## TLN2 (Talin 2), Bos taurus [F1MQI1]

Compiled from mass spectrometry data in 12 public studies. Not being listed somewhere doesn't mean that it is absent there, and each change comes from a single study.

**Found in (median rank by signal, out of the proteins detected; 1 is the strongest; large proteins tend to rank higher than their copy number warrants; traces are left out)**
arcuate nucleus [#140 of 4300 (1 study)]
4-6 cell embryo [#210 of 1600 (1 study)]
oocytes [#190 of 840 (1 study)]
8-12 cell embryo [#320 of 1600 (1 study)]
embryo [#360 of 1700 (1 study)]
cerebral cortex [#500 of 1200 (1 study)]
kidney [#1000 of 5200 (1 study)]
testis [#1300 of 4400 (1 study)]
anterior pituitary [#1900 of 3800 (1 study)]
submandibular gland [#2000 of 3100 (1 study)]

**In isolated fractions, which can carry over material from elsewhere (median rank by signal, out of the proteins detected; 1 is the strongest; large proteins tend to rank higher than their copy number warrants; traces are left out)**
uterine fluid, extracellular vesicles [#390 of 2100 (1 study)]
endometrium, decellularized extracellular matrix [#410 of 1900 (1 study)]
heart, mitochondria [#640 of 3500 (1 study)]
oviduct, decellularized extracellular matrix [#660 of 2500 (1 study)]

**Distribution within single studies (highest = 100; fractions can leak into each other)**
4-6 cell embryo 100, 8-12 cell embryo 68, blastocyst 14
endometrium decellularized extracellular matrix 100, oviduct decellularized extracellular matrix 62, ovarian cortex decellularized extracellular matrix 47, ovarian medulla decellularized extracellular matrix 34

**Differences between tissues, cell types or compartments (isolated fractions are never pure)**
Bos taurus decellularized extracellular matrix; endometrium vs oviduct: 1.7x higher (n=10)